## Danio rerio tnpo2b, Transportin-2

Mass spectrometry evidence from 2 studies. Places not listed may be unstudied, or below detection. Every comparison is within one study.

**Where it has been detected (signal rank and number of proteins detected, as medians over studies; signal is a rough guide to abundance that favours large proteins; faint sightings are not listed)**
gastrointestinal tract: #370 of 1700 (1 study)
PAC2 cells: #2800 of 6400 (1 study)

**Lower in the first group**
day 28 (late stationary phase) vs day 4 (early exponential phase), in zebrafish PAC2 embryonic cell line cultured cells: 1.6× (n=3)
day 18 (early stationary phase) vs day 7 (mid-exponential phase), in zebrafish PAC2 embryonic cell line cultured cells: 1.5× (n=3)